I79_009070 (Putative ATP-dependent RNA helicase DDX27) in Cricetulus griseus

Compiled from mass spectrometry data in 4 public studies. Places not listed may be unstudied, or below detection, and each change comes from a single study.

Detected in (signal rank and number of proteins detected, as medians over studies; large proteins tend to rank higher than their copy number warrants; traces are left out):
  CHO-K1GS cells [rank 450 of 4700 (1 study)]
  CHO-K1 cells [rank 1500 of 4400 (3 studies, 970 to 1900)]

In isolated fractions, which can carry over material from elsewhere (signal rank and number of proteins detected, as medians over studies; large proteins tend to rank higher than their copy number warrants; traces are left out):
  CHO cells, subcellular fractions pooled [rank 1300 of 4600 (1 study)]